**Mus musculus Msrb2 (Methionine-R-sulfoxide reductase B2, mitochondrial)**

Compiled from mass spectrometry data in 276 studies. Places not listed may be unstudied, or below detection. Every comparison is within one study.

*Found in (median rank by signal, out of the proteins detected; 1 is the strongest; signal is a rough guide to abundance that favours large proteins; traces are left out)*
* right ventricle	no. 540 of 4800 (4 studies, 440 to 810)
* left ventricle	no. 610 of 4700 (6 studies, 480 to 1600)
* left atrium	no. 750 of 5300 (2 studies, 670 to 830)
* right atrium	no. 850 of 5500 (2 studies, 740 to 960)
* heart	no. 690 of 3500 (32 studies, middle half 480 to 860)
* kidney tubules	no. 1000 of 6100 (2 studies, 900 to 1100)
* heart left ventricle	no. 750 of 2900 (7 studies, 390 to 3100)
* cardiomyocytes	no. 890 of 3900 (2 studies, 590 to 1200)
* type II pneumocytes	no. 750 of 1600 (1 study)
* brown adipose tissue	no. 1300 of 4700 (7 studies, 840 to 1900)
* heart infarct border zone	no. 1100 of 2900 (1 study)
* cortex	no. 1500 of 5400 (2 studies, 740 to 2200)
* adipose tissue	no. 1700 of 6500 (1 study)
* microglia	no. 1700 of 6000 (7 studies, 1600 to 2300)
* muscle-tendon junction	no. 1300 of 3400 (1 study)
* astrocytes	no. 1900 of 6800 (2 studies, 1500 to 2400)
* Purkinje cells	no. 1200 of 2600 (1 study)
* spinal cord	no. 1800 of 5400 (2 studies, 1300 to 2200)
* skeletal muscle	no. 1600 of 3500 (8 studies, middle half 1300 to 1900)
* dorsal root ganglion	no. 2600 of 8800 (2 studies, 2500 to 2800)
* soleus muscle	no. 1900 of 4500 (6 studies, 910 to 2300)
* muscle	no. 1700 of 3500 (1 study)
* hepatocytes	no. 2200 of 5300 (4 studies, 1500 to 3100)
* brain endothelial cells	no. 2400 of 5500 (3 studies, 2100 to 3700)
* thalamus	no. 3100 of 8800 (1 study)
* kidney	no. 2400 of 5100 (21 studies, middle half 1700 to 3200)
* cerebral cortex	no. 2700 of 6600 (7 studies, 1400 to 4000)
* cerebellum	no. 2700 of 6700 (4 studies, 2500 to 2900)
* hypothalamus	no. 2700 of 6300 (5 studies, 2200 to 2900)
* peritoneal macrophages	no. 2800 of 6800 (1 study)
* diaphragm	no. 2700 of 6100 (1 study)
* glomerulus	no. 2700 of 6100 (3 studies, 2600 to 3800)
* Hoxb8-derived macrophages	no. 2400 of 5100 (2 studies)
* kidney glomerulus	no. 3200 of 8800 (1 study)
* prefrontal cortex	no. 2700 of 6300 (2 studies, 2200 to 3200)
* stomach	no. 3000 of 7700 (1 study)
* visceral adipose tissue	no. 2700 of 6300 (2 studies, 1900 to 3600)
* gastrocnemius muscle	no. 2200 of 4100 (3 studies, 2100 to 2300)
* hippocampal CA pyramidal cell layer	no. 2200 of 3800 (1 study)
* brain	no. 2800 of 5800 (22 studies, middle half 2400 to 3400)
* quadriceps muscle	no. 2000 of 3100 (3 studies, 1400 to 2300)
* frontal cortex	no. 2700 of 5400 (2 studies, 2500 to 2900)
* hippocampus	no. 2700 of 5200 (23 studies, middle half 2100 to 2900)
* immortalized bone marrow-derived macrophages	no. 2400 of 4300 (2 studies, 2400 to 2500)
* liver	no. 2800 of 5700 (46 studies, middle half 2100 to 3200)
* ovary	no. 3100 of 6900 (2 studies, 3000 to 3200)
* dentate gyrus	no. 2600 of 4700 (1 study)
* subcutaneous adipose tissue	no. 3000 of 6200 (2 studies, 2300 to 3700)
* IMG microglial cells	no. 3400 of 7700 (2 studies, 3300 to 3400)
* aorta	no. 2700 of 4800 (1 study)
* thoracic aorta	no. 3500 of 7900 (1 study)
* pancreatic islets	no. 3600 of 8400 (3 studies, 2300 to 4500)
* gonadal white adipocytes	no. 3500 of 7600 (1 study)
* intestinal crypts	no. 2600 of 4100 (1 study)
* lung	no. 3400 of 6400 (8 studies, middle half 2300 to 4200)
* epididymal white adipose tissue	no. 3300 of 6200 (3 studies, 2600 to 3600)
* striatum	no. 3300 of 6100 (6 studies, 3000 to 4200)
* calvarial osteoblasts	no. 3100 of 4800 (1 study)
* subcutaneous white adipose tissue	no. 3700 of 6900 (2 studies, 3100 to 4200)
* glomeruli	no. 4400 of 9700 (1 study)
* corpus callosum	no. 3200 of 5100 (2 studies, 3000 to 3400)
* J774A.1 cells	no. 3600 of 5900 (1 study)
* neuroblastoma tumor	no. 4400 of 8200 (2 studies, 2600 to 6100)
* bone marrow-derived macrophages	no. 4400 of 8000 (2 studies, 3900 to 4800)
* lung tumor	no. 3600 of 5500 (1 study)
* pancreas	no. 4400 of 7900 (1 study)
* spleen	no. 4700 of 8800 (2 studies, 4600 to 4700)
* cultured microglia	no. 4200 of 7000 (1 study)
* nucleus accumbens	no. 3700 of 5400 (1 study)
* retina	no. 4500 of 7700 (1 study)
* MIN6 cells	no. 4900 of 8300 (1 study)
* blood progenitor cells	no. 5100 of 8300 (1 study)
* embryonic fibroblasts	no. 5300 of 8800 (1 study)
* forebrain	no. 5000 of 7600 (1 study)
* hepatoma cells	no. 5400 of 8600 (1 study)
* hippocampal graft (Homo sapiens with Mus musculus)	no. 5300 of 7600 (1 study)

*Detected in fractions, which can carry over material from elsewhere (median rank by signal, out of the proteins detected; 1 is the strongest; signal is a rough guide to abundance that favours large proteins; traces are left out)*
* heart, mitochondria	no. 240 of 1500 (4 studies, 160 to 450)
* liver, mitochondria	no. 460 of 2000 (1 study)
* brown adipose tissue, mitochondria	no. 750 of 4300 (1 study)
* kidney, nuclear extract	no. 1600 of 7200 (1 study)
* heart, membranes	no. 1400 of 4900 (1 study)
* mesothelial cells, membranes	no. 1700 of 6000 (1 study)

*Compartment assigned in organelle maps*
* mitochondrion	liver

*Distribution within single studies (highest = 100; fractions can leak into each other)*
* heart mitochondria 100, brown adipose tissue mitochondria 42, kidney mitochondria 42, liver mitochondria 13
* right ventricle 100, left ventricle 95, left atrium 38, right atrium 34
* microglia 100, cultured microglia 6
* kidney 100, brain 67, liver 54
* dorsal spinal cord 100, dorsal root ganglion 68, sciatic nerve 18
* fractions of 4T1 cells: blebbisomes 100, motile vesicles 78, 2800 g pellet 30, large extracellular vesicles 14

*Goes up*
* 4 weeks vs 1 week of age — brain of C57BL/6J mice — 6-fold (n=9)
* Dot1l knockout vs wild type — mouse CD8 T cells activated and expanded in culture for 8 days — 3.3-fold (n=4)
* CYLD-deficient vs wild-type, day 3 of reprogramming — mouse embryonic fibroblasts and early iPSC colonies during reprogramming with Yamanaka factors — 2.4-fold (n=3)
* CYLD-deficient vs wild-type, day 4 of reprogramming — mouse embryonic fibroblasts and early iPSC colonies during reprogramming with Yamanaka factors — 1.7-fold (n=3)
* high-fat diet-induced obesity vs chow-fed control — inguinal white adipose tissue of adult male C57BL/6J mice — 3-fold (n=5)
* 4 weeks vs 1 week of age — kidney of C57BL/6J mice — 2.2-fold (n=10)
* IMT vs vehicle, both on a chow diet — liver tissue of adult male C57BL/6N mice on a chow diet — 1.6-fold (n=3)
* IMT vs vehicle, both on a high-fat diet — liver tissue of adult male C57BL/6N mice on a high-fat diet — 1.7-fold (n=3)
* IMT vs vehicle, both on a chow diet — ultrapure mitochondria isolated from liver of adult male C57BL/6N mice on a chow diet — 1.6-fold (n=3)
* p62 T352A knock-in vs p62 wild type, both with hepatocyte Atg7 knockout — cytoplasmic fraction of livers from 3-month-old C57BL/6 mice — 1.5-fold
* IL-4 vs untreated — cultured primary mouse mast cells — 1.6-fold (n=4)
* IgE and IL-4 vs untreated — cultured primary mouse mast cells — 1.9-fold (n=4)
* TUT4/7 inhibitor 2266 vs DMSO vehicle — Meis1/Hoxa9-transformed mouse leukemic cells — 4.6-fold (n=4)
* Ndufs4 knockout vs non-targeting control — allograft tumors of mouse melanoma cells grown in C57BL/6 mice — 1.6-fold (n=4)
* beta-cell Vps41 knockout vs floxed control — pancreatic islets of female mice — 1.7-fold (n=3)
* Mfn2 knockout vs control, at 8 weeks — YFP-high sorted Purkinje neurons of mice — 2.1-fold (n=3)
* 14-week-old vs 4-week-old females — sciatic nerve of C57BL/6J mice — 1.6-fold (n=3)
* cold (5 °C) vs thermoneutral (30 °C), 3 weeks — subcutaneous white adipose tissue of male C57BL/6J mice — 3.7-fold (n=5)

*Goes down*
* Myc knockout vs control — splenic follicular B cells from mice, sorted and activated in culture with anti-IgM and IL-4 for 24 h — 2.6-fold (n=3)
* TLR9 ligand added vs none, in wild-type B cells stimulated with anti-IgM and anti-CD40 — splenic CD23+ B cells from mice, purified and stimulated in vitro — 2.2-fold (n=4)
* TLR9 ligand added vs none, in Rock1 knockout B cells stimulated with anti-IgM and anti-CD40 — splenic CD23+ B cells from mice, purified and stimulated in vitro — 2.2-fold (n=4)
* cold (6 °C) for 3 days vs thermoneutrality (30 °C) — crude mitochondrial fraction from brown adipose tissue of adult mice — quantified only in thermoneutral (n=3)
* FOXK1 overexpression vs empty vector, both activated with CD3/CD28 for 24 h — primary CD4+ T cells from mice transduced with a Foxk1 vector vs primary CD4+ T cells from mice transduced with an empty vector — 1.6-fold (n=4)
* CD3/CD28 stimulation for 48 h vs not stimulated, Foxk1 knockout — CD8+ T cells from wild-type mice — 2.1-fold (n=4)
* wild-type C. rodentium-attached cells (6 dpi) vs uninfected — EpCAM+ colonic epithelial cells sorted from distal colon of C57BL/6 mice — 2.6-fold (n=3)
* CRM12 C. rodentium-attached cells (6 dpi) vs uninfected — EpCAM+ colonic epithelial cells sorted from distal colon of C57BL/6 mice — 1.8-fold (n=3)
* cyclopiazonic acid (36 h) vs untreated — cranial motor neurons induced from mouse embryonic stem cells — 1.6-fold (n=2)
* Bud23 knockout (Mck-Cre) vs Cre-negative littermate control — hearts of 26-day-old Bud23 fl/fl mice — 2.3-fold (n=3)
* Ssbp1 knockout vs control — ultrapure mitochondria isolated from hearts of 17-week-old mice — 1.7-fold (n=5)
* heterozygous Chchd10 mutant knock-in vs wild type — heart tissue of mice — 2.3-fold (n=4)
* cardiac-specific Cox10 knockout vs wild type — heart of young mice — 1.4-fold (n=5)
* Polrmt knockout vs control — Percoll-purified mitochondria from hearts of mice — 1.5-fold (n=9)
* Tfam knockout vs control — Percoll-purified mitochondria from hearts of mice — 1.7-fold (n=2)
* Mterf4 knockout vs control — Percoll-purified mitochondria from hearts of mice — 2.3-fold (n=4)
* Lrpprc knockout vs control — Percoll-purified mitochondria from hearts of mice — 1.5-fold (n=3)
* Twnk knockout vs control — Percoll-purified mitochondria from hearts of mice — 1.6-fold (n=3)
* Barth syndrome model vs wild type, both given solvent — heart tissue of mice — 3.4-fold (n=3)
* wild-type Citrobacter rodentium infection vs uninfected — intestinal epithelial cells isolated from the colon of mice — 1.4-fold (n=2)
* liver-specific Uox knockout vs control — kidney of mice with hepatocyte-specific Uox deletion and control mice — 1.5-fold (n=6)
* hepatocyte-specific Atg7 knockout vs control — cytoplasmic fraction of livers from 3-month-old C57BL/6 mice — 1.5-fold
* Pkp2 conditional knockout vs control — right ventricle of mice — 1.7-fold (n=5)
* high-fat diet, L-NAME and chronic hypoxia vs standard chow diet — right ventricle of adult mice — 1.7-fold (n=4)

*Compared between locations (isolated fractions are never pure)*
* MoVes vs large EVs — extracellular vesicles from mouse 4T1 breast cancer cells — 4.6-fold higher (n=3)
* heart vs brown adipose tissue — Mus musculus mitochondria — 2.6-fold higher (n=5)
* heart vs skeletal muscle mitochondria, fed — Mus musculus mitochondria — 1.7-fold higher (n=5)
* kidney vs liver — Mus musculus mitochondria — 3.2-fold higher (n=5)
* kidney vs brain — Mus musculus — 1.5-fold higher (n=2)
* kidney vs liver, ZT4 — Mus musculus nuclear extract — 4.9-fold higher (n=3)
* kidney vs liver, ZT7 — Mus musculus nuclear extract — 7-fold higher (n=3)
* left atrium vs left ventricle — heart tissue of mice — 2.5-fold lower (n=3)
* liver vs heart — Mus musculus mitochondria — 7.6-fold lower (n=5)
* lung vs liver, ZT7 — Mus musculus nuclear extract — 3.2-fold higher (n=3)
* right atrium vs right ventricle — heart tissue of mice — 2.9-fold lower (n=3)